PTBP1 (Polypyrimidine tract-binding protein 1), Gallus gallus

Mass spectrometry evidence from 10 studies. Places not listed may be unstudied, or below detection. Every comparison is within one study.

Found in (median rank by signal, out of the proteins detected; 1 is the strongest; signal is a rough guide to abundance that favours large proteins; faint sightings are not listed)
* chondrogenic micromass culture — rank 200 of 5900 (1 study)
* midbrain — rank 410 of 5800 (1 study)
* DT40 cells — rank 470 of 5100 (2 studies, 220 to 720)
* skeletal muscle — rank 220 of 1000 (1 study)
* embryonic fibroblasts — rank 640 of 2300 (1 study)
* liver — rank 800 of 3300 (2 studies, 440 to 1200)
* bursa of Fabricius (Gallus gallus with Reticuloendotheliosis virus) — rank 1200 of 5600 (1 study)
* brain — rank 2300 of 6300 (1 study)

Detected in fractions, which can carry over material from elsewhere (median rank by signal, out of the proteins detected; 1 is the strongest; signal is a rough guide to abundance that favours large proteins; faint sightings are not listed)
* DT40 cells, chromatin — rank 48 of 4200 (1 study)

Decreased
* day 15 vs day 1 of chondrogenic culture, in chondrogenic micromass cultures from chicken embryonic limb bud chondroprogenitor cells: 1.8-fold (n=3)
* day 6 vs day 1 of chondrogenic culture, in chondrogenic micromass cultures from chicken embryonic limb bud chondroprogenitor cells: 1.7-fold (n=3)

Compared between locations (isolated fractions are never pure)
* migrasomes (collagen) vs cell body, in Gallus gallus embryo cells: 1.8-fold lower (n=3)
* migrasomes (trypsin) vs cell body, in Gallus gallus embryo cells: 1.8-fold lower (n=2)